glb-1 Globin-like protein, Caenorhabditis elegans [P30627]

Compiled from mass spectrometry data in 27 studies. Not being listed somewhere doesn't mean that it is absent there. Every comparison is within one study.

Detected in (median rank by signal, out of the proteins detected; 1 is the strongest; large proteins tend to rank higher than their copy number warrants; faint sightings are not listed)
dauer larva: no. 77 of 3100 (1 study)
larva: no. 530 of 3300 (1 study)
whole body: no. 790 of 5100 (9 studies, middle half 730 to 1800)
gravid adult: no. 1400 of 3400 (1 study)
whole worm: no. 880 of 1400 (1 study)
whole animal: no. 1600 of 4300 (3 studies, 1100 to 1900)
whole organism: no. 1600 of 4100 (6 studies, 1200 to 3400)
L4 larva: no. 1700 of 3800 (2 studies, 980 to 2400)
young adult: no. 2600 of 5200 (2 studies, 1800 to 3400)

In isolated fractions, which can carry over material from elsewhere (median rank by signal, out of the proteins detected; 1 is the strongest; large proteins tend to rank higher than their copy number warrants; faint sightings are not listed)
whole-animal lysate, soluble fraction: no. 550 of 4000 (1 study)
whole-animal lysate, insoluble fraction: no. 470 of 2700 (1 study)

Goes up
adult day 10 vs adult day 1 — single whole adult Caenorhabditis elegans worms — 2× (n=10)
adult day 5 vs adult day 1 — single whole adult Caenorhabditis elegans worms — 4.4× (n=11)
metformin (100 mM) vs untreated, in wild-type worms — whole wild-type Caenorhabditis elegans worms grown on E. coli — 1.6× (n=3)
D76N β2-microglobulin expression vs control strain — whole day-5 adult Caenorhabditis elegans (smg-1 background strain PD8120) grown at 25°C — 1.9× (n=3)

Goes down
adult day 10 vs adult day 5 — single whole adult Caenorhabditis elegans worms — 2.2× (n=10)
L3 larvae (exiting dauer) vs dauer larvae — whole daf-2(e1370) mutant Caenorhabditis elegans larvae — 9.6× (n=3)
day 6 vs day 0, wild type — insoluble protein aggregates from Caenorhabditis elegans — 2.7× (n=3)
ncl-1 RNAi vs control RNAi at adult day 2 — whole adult Caenorhabditis elegans worms fed E. coli HT115 — 1.7× (n=5)
ncl-1 RNAi vs control RNAi at adult day 6 — whole adult Caenorhabditis elegans worms fed E. coli HT115 — 1.8× (n=5)
adult day 12 vs adult day 2, both control RNAi — whole adult Caenorhabditis elegans worms fed E. coli HT115 — 1.9× (n=5)
200 µg/mL silica nanoparticles vs water mock control — whole 4-day-old adult Caenorhabditis elegans EG1285 unc-47p::GFP GABAergic reporter worms — 1.8× (n=6)